## Homo sapiens LRRC28 (Leucine-rich repeat-containing protein 28)

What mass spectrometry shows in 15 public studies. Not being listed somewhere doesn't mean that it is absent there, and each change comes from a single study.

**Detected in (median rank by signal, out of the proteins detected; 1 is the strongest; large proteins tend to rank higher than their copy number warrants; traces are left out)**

* iPSC-derived dopaminergic neurons  no. 5700 of 8800 (1 study)

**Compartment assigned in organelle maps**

* cytosol  NCI-H2009 cells

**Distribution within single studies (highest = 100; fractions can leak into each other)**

* KARPAS-45 cells 100, ALL-PO cells 70, CCRF-SB cells 68, COG-LL-356h cells 64, down to SUP-B15 cells 24

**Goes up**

* MLN4924 (2 µM, 24 h) vs DMSO, in human HEK293T cells: 2.3-fold (n=3)
* Inflachromene (5 days) vs untreated, in proliferative early-passage human IMR90 lung fibroblasts: 1.6-fold (n=3)
* serum starvation (0.01% FBS, 1 day) vs complete medium, in proliferative early-passage human IMR90 lung fibroblasts: 1.6-fold (n=3)
* day 1 vs day 0 of neuronal differentiation, in H9 human embryonic stem cells differentiating into induced neurons by NGN2 induction: 2.1-fold (n=2)
* day 2 vs day 0 of neuronal differentiation, in H9 human embryonic stem cells differentiating into induced neurons by NGN2 induction: 2.3-fold (n=2)
* day 10 of neuronal differentiation vs undifferentiated iPSCs, in human KOLF2.1J iPSCs differentiated into neurons in culture: 3-fold (n=5)
* day 28 of neuronal differentiation vs undifferentiated iPSCs, in human KOLF2.1J iPSCs differentiated into neurons in culture: 14-fold (n=5)
* stimulation (anti-CD3/CD28, IL-12, IL-18, 18 h) vs IL-2 only, in IL-2 expanded human MAIT cells isolated from blood and cultured: 2.8-fold (n=4)
* 2% DMSO vs N2B27 medium without DMSO, in human naive pluripotent stem cells differentiated in 2D culture toward trophectoderm: 1.5-fold

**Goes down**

* riboflavin-deficient vs 1 µM riboflavin medium, 144 h, in human A375 melanoma cells: 2.6-fold (n=5)
* day 7 of neuronal differentiation vs undifferentiated iPSCs, in human KOLF2.1J iPSCs differentiated into neurons in culture: 2-fold (n=5)
* compound T (48 h) vs DMSO, in human LNCaP cells: 3.4-fold (n=3)
* IFN-γ (48 h) vs no IFN-γ, both with PTP4A1 siRNA, in human NCI-H1944 lung adenocarcinoma cells: 1.4-fold (n=3)
* 10 µM TBBPA vs DMSO (8 days), in in vitro differentiated human SGBS adipocytes: 1.6-fold (n=4)
* acidic pH 6.4 vs pH 7.4, both in hypoxia, in human SW1222 colorectal cancer cells: 1.9-fold (n=3)

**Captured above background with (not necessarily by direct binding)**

* 3xFLAG-AMBRA1 pull-down vs 3xFLAG alone, both with pevonedistat, in anti-FLAG pull-downs from human BT-12 atypical teratoid rhabdoid tumor cells: quantified only in BT12 AMBRA1 inhibitor (n=5)
* 3xFLAG-AMBRA1 pull-down vs 3xFLAG alone, both with pevonedistat, in anti-FLAG pull-downs from human BT-16 atypical teratoid rhabdoid tumor cells: quantified only in BT16 AMBRA1 inhibitor (n=5)
* 3xFLAG-AMBRA1 pull-down vs 3xFLAG alone, both with pevonedistat, in anti-FLAG pull-downs from human CHLA-06 atypical teratoid rhabdoid tumor cells: quantified only in CHLA06 AMBRA1 inhibitor (n=5)
* 3xFLAG-AMBRA1 pull-down vs 3xFLAG alone, both with pevonedistat, in anti-FLAG pull-downs from human CHLA-266 atypical teratoid rhabdoid tumor cells: quantified only in CHLA266 AMBRA1 inhibitor (n=5)
* FLAG-STREP-Elongin-C/MYC-Elongin-B pull-down vs FLAG-STREP empty vector pull-down, in anti-FLAG/STREP affinity purifications from human HEK293T cells: quantified only in Elongin-C bait (n=3)